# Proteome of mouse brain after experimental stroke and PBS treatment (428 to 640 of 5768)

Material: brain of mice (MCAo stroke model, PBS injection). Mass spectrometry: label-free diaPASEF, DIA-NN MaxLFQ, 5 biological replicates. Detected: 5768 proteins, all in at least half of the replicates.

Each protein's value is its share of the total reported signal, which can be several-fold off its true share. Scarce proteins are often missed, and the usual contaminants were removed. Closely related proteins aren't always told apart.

rank,symbol,protein id,description,amount (%)
428,Ddx39a/Ddx39b,Q8VDW0,ATP-dependent RNA helicase DDX39A,0.045
429,Acsl6,Q91WC3,Long-chain-fatty-acid--CoA ligase 6,0.045
430,Prdx4,O08807,Peroxiredoxin-4,0.045
431,H2ac4/H2ac6/H2ac7/…,C0HKE1,Histone H2A type 1-B,0.045
432,Cops3,O88543,COP9 signalosome complex subunit 3,0.045
433,Omg,Q63912,Oligodendrocyte-myelin glycoprotein,0.044
434,Sucla2,Q9Z2I9,"Succinate--CoA ligase [ADP-forming] subunit beta, mitochondrial",0.044
435,Dlg2,Q91XM9,Disks large homolog 2,0.044
436,Timm10,P62073,Mitochondrial import inner membrane translocase subunit Tim10,0.044
437,Etfa,Q99LC5,"Electron transfer flavoprotein subunit alpha, mitochondrial",0.044
438,Camk2d,Q6PHZ2,Calcium/calmodulin-dependent protein kinase type II subunit delta,0.044
439,Dpysl4,O35098,Dihydropyrimidinase-related protein 4,0.044
440,Atp6v1h,Q8BVE3,V-type proton ATPase subunit H,0.043
441,Oxr1,Q4KMM3,Oxidation resistance protein 1,0.043
442,Akr1e2,Q9DCT1,"1,5-anhydro-D-fructose reductase",0.043
443,Atp5f1e,P56382,"ATP synthase F(1) complex subunit epsilon, mitochondrial",0.043
444,Cd200,O54901,OX-2 membrane glycoprotein,0.043
445,Naxe,Q8K4Z3,NAD(P)H-hydrate epimerase,0.043
446,Strn,O55106,Striatin,0.043
447,Hnrnpl,Q8R081,Heterogeneous nuclear ribonucleoprotein L,0.043
448,Nfasc,Q810U3,Neurofascin,0.043
449,Cltb,Q6IRU5,Clathrin light chain B,0.042
450,Ehd3,Q9QXY6,EH domain-containing protein 3,0.042
451,Anks1b,Q8BIZ1,Ankyrin repeat and sterile alpha motif domain-containing protein 1B,0.042
452,Ube2l3,P68037,Ubiquitin-conjugating enzyme E2 L3,0.042
453,Dbn1,Q9QXS6,Drebrin,0.042
454,Dclk1,Q9JLM8,Serine/threonine-protein kinase DCLK1,0.042
455,Flot1,O08917,Flotillin-1,0.042
456,Clpp,O88696,"ATP-dependent Clp protease proteolytic subunit, mitochondrial",0.042
457,Hspa5,P20029,Endoplasmic reticulum chaperone BiP,0.042
458,Crym,O54983,Ketimine reductase mu-crystallin,0.042
459,Rps7,P62082,Small ribosomal subunit protein eS7,0.042
460,Rph3a,P47708,Rabphilin-3A,0.042
461,Rab1a,P62821,Ras-related protein Rab-1A,0.041
462,Cisd1,Q91WS0,CDGSH iron-sulfur domain-containing protein 1,0.041
463,Cand1,Q6ZQ38,Cullin-associated NEDD8-dissociated protein 1,0.041
464,Pip4k2c,Q91XU3,Phosphatidylinositol 5-phosphate 4-kinase type-2 gamma,0.041
465,Cyb5r3,Q9DCN2,NADH-cytochrome b5 reductase 3,0.041
466,Adh5,P28474,Alcohol dehydrogenase class-3,0.041
467,Hras,Q61411,GTPase HRas,0.041
468,Rab5b,P61021,Ras-related protein Rab-5B,0.041
469,Ugp2,Q91ZJ5,UTP--glucose-1-phosphate uridylyltransferase,0.041
470,Add1,Q9QYC0,Alpha-adducin,0.041
471,Phactr1,Q2M3X8,Phosphatase and actin regulator 1,0.041
472,Hspa12a,Q8K0U4,Heat shock 70 kDa protein 12A,0.041
473,Dmxl2,Q8BPN8,DmX-like protein 2,0.041
474,Ndufs3,Q9DCT2,"NADH dehydrogenase [ubiquinone] iron-sulfur protein 3, mitochondrial",0.04
475,Homer1,Q9Z2Y3,Homer protein homolog 1,0.04
476,Acadl,P51174,"Long-chain specific acyl-CoA dehydrogenase, mitochondrial",0.04
477,Pdcd6,P12815,Programmed cell death protein 6,0.04
478,Ndufs7,Q9DC70,"NADH dehydrogenase [ubiquinone] iron-sulfur protein 7, mitochondrial",0.04
479,Dlg1,Q811D0,Disks large homolog 1,0.04
480,Btbd17,Q9DB72,BTB/POZ domain-containing protein 17,0.04
481,Ppp2r1a,Q76MZ3,Serine/threonine-protein phosphatase 2A 65 kDa regulatory subunit A alpha isoform,0.04
482,Ndufv2,Q9D6J6,"NADH dehydrogenase [ubiquinone] flavoprotein 2, mitochondrial",0.039
483,Cct4,P80315,T-complex protein 1 subunit delta,0.039
484,Scamp1,Q8K021,Secretory carrier-associated membrane protein 1,0.039
485,Hnrnph1/Hnrnph2,O35737,Heterogeneous nuclear ribonucleoprotein H,0.039
486,Bsn,O88737,Protein bassoon,0.039
487,Acat1,Q8QZT1,"Acetyl-CoA acetyltransferase, mitochondrial",0.039
488,Cap2,Q9CYT6,Adenylyl cyclase-associated protein 2,0.039
489,Abi1,Q8CBW3,Abl interactor 1,0.039
490,Ndufa2,Q9CQ75,NADH dehydrogenase [ubiquinone] 1 alpha subcomplex subunit 2,0.039
491,Ddah1,Q9CWS0,"N(G),N(G)-dimethylarginine dimethylaminohydrolase 1",0.039
492,Gatd3,Q9D172,"Glutamine amidotransferase-like class 1 domain-containing protein 3, mitochondrial",0.039
493,Napg,Q9CWZ7,Gamma-soluble NSF attachment protein,0.039
494,Ttc7b,E9Q6P5,Tetratricopeptide repeat protein 7B,0.039
495,Cadm2,Q8BLQ9,Cell adhesion molecule 2,0.039
496,Dync1i1,O88485,Cytoplasmic dynein 1 intermediate chain 1,0.039
497,Adam23,Q9R1V7,Disintegrin and metalloproteinase domain-containing protein 23,0.039
498,Rasal1,Q9Z268,RasGAP-activating-like protein 1,0.039
499,Srcin1,Q9QWI6,SRC kinase signaling inhibitor 1,0.039
500,Snap91,Q61548,Clathrin coat assembly protein AP180,0.039
501,Sars1,P26638,"Serine--tRNA ligase, cytoplasmic",0.039
502,Cldn11,Q60771,Claudin-11,0.038
503,Atl1,Q8BH66,Atlastin-1,0.038
504,Cyfip2,Q5SQX6,Cytoplasmic FMR1-interacting protein 2,0.038
505,Camk2b,P28652,Calcium/calmodulin-dependent protein kinase type II subunit beta,0.038
506,Pdxk,Q8K183,Pyridoxal kinase,0.038
507,Git1,Q68FF6,ARF GTPase-activating protein GIT1,0.038
508,Myh9,Q8VDD5,Myosin-9,0.038
509,Anxa7,Q07076,Annexin A7,0.038
510,Slc8a2,Q8K596,Sodium/calcium exchanger 2,0.038
511,Uba1,Q02053,Ubiquitin-like modifier-activating enzyme 1,0.038
512,Sfxn5,Q925N0,Sideroflexin-5,0.038
513,Pak1,O88643,Serine/threonine-protein kinase PAK 1,0.037
514,Csrp1,P97315,Cysteine and glycine-rich protein 1,0.037
515,Slc25a11,Q9CR62,Mitochondrial 2-oxoglutarate/malate carrier protein,0.037
516,Rps10,P63325,Small ribosomal subunit protein eS10,0.037
517,Ndufa8,Q9DCJ5,NADH dehydrogenase [ubiquinone] 1 alpha subcomplex subunit 8,0.037
518,Sec23a,Q01405,Protein transport protein Sec23A,0.037
519,Tpt1,P63028,Translationally-controlled tumor protein,0.037
520,Ptpn11,P35235,Tyrosine-protein phosphatase non-receptor type 11,0.037
521,Rps9,Q6ZWN5,Small ribosomal subunit protein uS4,0.037
522,Atad3a,Q925I1,ATPase family AAA domain-containing protein 3A,0.037
523,Ndufs2,Q91WD5,"NADH dehydrogenase [ubiquinone] iron-sulfur protein 2, mitochondrial",0.037
524,Nsfl1c,Q9CZ44,NSFL1 cofactor p47,0.037
525,Amph,Q7TQF7,Amphiphysin,0.037
526,Pgrmc1,O55022,Membrane-associated progesterone receptor component 1,0.036
527,Hspa1b/Hspa1a,P17879,Heat shock 70 kDa protein 1B,0.036
528,Fasn,P19096,Fatty acid synthase,0.036
529,Dnajc5,P60904,DnaJ homolog subfamily C member 5,0.036
530,Oxct1,Q9D0K2,"Succinyl-CoA:3-ketoacid coenzyme A transferase 1, mitochondrial",0.036
531,Hsp90b1,P08113,Endoplasmin,0.036
532,Tecr,Q9CY27,Very-long-chain enoyl-CoA reductase,0.036
533,Npm1,Q61937,Nucleophosmin,0.036
534,Ak4,Q9WUR9,"Adenylate kinase 4, mitochondrial",0.036
535,Gad2,P48320,Glutamate decarboxylase 2,0.036
536,Pabpc1,P29341,Polyadenylate-binding protein 1,0.036
537,Hapln1,Q9QUP5,Hyaluronan and proteoglycan link protein 1,0.036
538,Tmco1,Q921L3,Calcium load-activated calcium channel,0.036
539,Cacng3,Q9JJV5,Voltage-dependent calcium channel gamma-3 subunit,0.036
540,Rab7a,P51150,Ras-related protein Rab-7a,0.036
541,Ptprz1,B9EKR1,Receptor-type tyrosine-protein phosphatase zeta,0.036
542,Wdr7,Q920I9,WD repeat-containing protein 7,0.036
543,Dars1,Q922B2,"Aspartate--tRNA ligase, cytoplasmic",0.036
544,Ppme1,Q8BVQ5,Protein phosphatase methylesterase 1,0.036
545,Arpc1a,Q9R0Q6,Actin-related protein 2/3 complex subunit 1A,0.035
546,Tmx4,Q8C0L0,Thioredoxin-related transmembrane protein 4,0.035
547,Opcml,G5E8G3,Opioid binding protein/cell adhesion molecule-like,0.035
548,Chchd6,Q91VN4,MICOS complex subunit Mic25,0.035
549,Gstp1,P19157,Glutathione S-transferase P 1,0.035
550,Dhx9,O70133,ATP-dependent RNA helicase A,0.035
551,Prxl2b,Q9DB60,Prostamide/prostaglandin F synthase,0.035
552,Kctd16,Q5DTY9,BTB/POZ domain-containing protein KCTD16,0.035
553,Eif2s3x,Q9Z0N1,"Eukaryotic translation initiation factor 2 subunit 3, X-linked",0.035
554,Rpl5,P47962,Large ribosomal subunit protein uL18,0.035
555,Hnrnpab,Q99020,Heterogeneous nuclear ribonucleoprotein A/B,0.035
556,Coro1c,Q9WUM4,Coronin-1C,0.035
557,Cct5,P80316,T-complex protein 1 subunit epsilon,0.035
558,Psip1,Q99JF8,PC4 and SFRS1-interacting protein,0.035
559,Arhgef7,Q9ES28,Rho guanine nucleotide exchange factor 7,0.035
560,Maob,Q8BW75,Amine oxidase [flavin-containing] B,0.035
561,Lasp1,Q61792,LIM and SH3 domain protein 1,0.035
562,Atp2a2,O55143,Sarcoplasmic/endoplasmic reticulum calcium ATPase 2,0.035
563,Ppp1ca/Ppp1cb/Ppp1cc,P62137,Serine/threonine-protein phosphatase PP1-alpha catalytic subunit,0.035
564,Pitpna,P53810,Phosphatidylinositol transfer protein alpha isoform,0.035
565,Csnk2b,P67871,Casein kinase II subunit beta,0.035
566,Rps25,P62852,Small ribosomal subunit protein eS25,0.035
567,Kmt2a,P55200,Histone-lysine N-methyltransferase 2A,0.035
568,Hspa4,Q61316,Heat shock 70 kDa protein 4,0.035
569,Septin9,Q80UG5,Septin-9,0.034
570,Gna13,P27601,Guanine nucleotide-binding protein subunit alpha-13,0.034
571,Hnrnpd,Q60668,Heterogeneous nuclear ribonucleoprotein D0,0.034
572,Pip4k2b,Q80XI4,Phosphatidylinositol 5-phosphate 4-kinase type-2 beta,0.034
573,Nras/Kras/Hras,P08556,GTPase NRas,0.034
574,Apoe,P08226,Apolipoprotein E,0.034
575,Pcca,Q91ZA3,"Propionyl-CoA carboxylase alpha chain, mitochondrial",0.034
576,Sfxn1,Q99JR1,Sideroflexin-1,0.034
577,Gnb4,P29387,Guanine nucleotide-binding protein subunit beta-4,0.034
578,Tmem65,Q4VAE3,Transmembrane protein 65,0.034
579,Auh,Q9JLZ3,"Methylglutaconyl-CoA hydratase, mitochondrial",0.034
580,Arfgap1,Q9EPJ9,ADP-ribosylation factor GTPase-activating protein 1,0.034
581,Psmd2,Q8VDM4,26S proteasome non-ATPase regulatory subunit 2,0.034
582,Ube2m,P61082,NEDD8-conjugating enzyme Ubc12,0.034
583,Hk2/Hk1,O08528,Hexokinase-2,0.034
584,Plcb1,Q9Z1B3,"1-phosphatidylinositol 4,5-bisphosphate phosphodiesterase beta-1",0.033
585,Dpp10,Q6NXK7,Inactive dipeptidyl peptidase 10,0.033
586,Vps45,P97390,Vacuolar protein sorting-associated protein 45,0.033
587,Ndufb1,P0DN34,NADH dehydrogenase [ubiquinone] 1 beta subcomplex subunit 1,0.033
588,Bcas1,Q80YN3,Breast carcinoma-amplified sequence 1 homolog,0.033
589,Aldh5a1,Q8BWF0,"Succinate-semialdehyde dehydrogenase, mitochondrial",0.033
590,Sfpq,Q8VIJ6,"Splicing factor, proline- and glutamine-rich",0.033
591,Gpd1,P13707,"Glycerol-3-phosphate dehydrogenase [NAD(+)], cytoplasmic",0.033
592,Phf24,Q80TL4,PHD finger protein 24,0.033
593,Srsf5,O35326,Serine/arginine-rich splicing factor 5,0.033
594,Ube2v2,Q9D2M8,Ubiquitin-conjugating enzyme E2 variant 2,0.033
595,Plpbp,Q9Z2Y8,Pyridoxal phosphate homeostasis protein,0.033
596,Pgm1,Q9D0F9,Phosphoglucomutase-1,0.033
597,Slc25a1,Q8JZU2,"Tricarboxylate transport protein, mitochondrial",0.033
598,Rpl19,P84099,Large ribosomal subunit protein eL19,0.033
599,Mtch2,Q791V5,Mitochondrial carrier homolog 2,0.032
600,P4hb,P09103,Protein disulfide-isomerase,0.032
601,Hif1an,Q8BLR9,Hypoxia-inducible factor 1-alpha inhibitor,0.032
602,Psmb5,O55234,Proteasome subunit beta type-5,0.032
603,Gstm5,P48774,Glutathione S-transferase Mu 5,0.032
604,Atp5mg,Q9CPQ8,"ATP synthase F(0) complex subunit g, mitochondrial",0.032
605,Skp1,Q9WTX5,S-phase kinase-associated protein 1,0.032
606,Map1b,P14873,Microtubule-associated protein 1B,0.032
607,Acly,Q91V92,ATP-citrate synthase,0.032
608,Mpst,Q99J99,3-mercaptopyruvate sulfurtransferase,0.032
609,Ndufb8,Q9D6J5,"NADH dehydrogenase [ubiquinone] 1 beta subcomplex subunit 8, mitochondrial",0.032
610,Aldh1l1,Q8R0Y6,Cytosolic 10-formyltetrahydrofolate dehydrogenase,0.032
611,Cct3,P80318,T-complex protein 1 subunit gamma,0.032
612,Usp9x,P70398,Ubiquitin carboxyl-terminal hydrolase 9X,0.032
613,Acot13,Q9CQR4,Acyl-coenzyme A thioesterase 13,0.031
614,Smap1,Q91VZ6,Stromal membrane-associated protein 1,0.031
615,Rabl3,Q9D4V7,Rab-like protein 3,0.031
616,Slc6a6,O35316,Sodium- and chloride-dependent taurine transporter,0.031
617,Hmox2,O70252,Heme oxygenase 2,0.031
618,Ahcy,P50247,Adenosylhomocysteinase,0.031
619,Aldh2,P47738,"Aldehyde dehydrogenase, mitochondrial",0.031
620,Ppa2,Q91VM9,"Inorganic pyrophosphatase 2, mitochondrial",0.031
621,Rps14,P62264,Small ribosomal subunit protein uS11,0.031
622,Pfn1,P62962,Profilin-1,0.031
623,Dctn1,O08788,Dynactin subunit 1,0.031
624,Rpl10a,P53026,Large ribosomal subunit protein uL1,0.031
625,Cyb5b,Q9CQX2,Cytochrome b5 type B,0.031
626,Atp5if1,O35143,"ATPase inhibitor, mitochondrial",0.03
627,Anxa5,P48036,Annexin A5,0.03
628,Uqcr10,Q8R1I1,Cytochrome b-c1 complex subunit 9,0.03
629,Nptx1,Q62443,Neuronal pentraxin-1,0.03
630,Acot9,Q9R0X4,"Acyl-coenzyme A thioesterase 9, mitochondrial",0.03
631,G6pdx,Q00612,Glucose-6-phosphate 1-dehydrogenase X,0.03
632,Ppp1r9a,Q7TN74,Neurabin I,0.03
633,Cops2,P61202,COP9 signalosome complex subunit 2,0.03
634,Cul3,Q9JLV5,Cullin-3,0.03
635,Hadhb,Q99JY0,"Trifunctional enzyme subunit beta, mitochondrial",0.03
636,Tpm3,P21107,Tropomyosin alpha-3 chain,0.03
637,Adam22,Q9R1V6,Disintegrin and metalloproteinase domain-containing protein 22,0.03
638,App,P12023,Amyloid-beta precursor protein,0.03
639,Hnrnpll,Q921F4,Heterogeneous nuclear ribonucleoprotein L-like,0.03
640,Pacs1,Q8K212,Phosphofurin acidic cluster sorting protein 1,0.03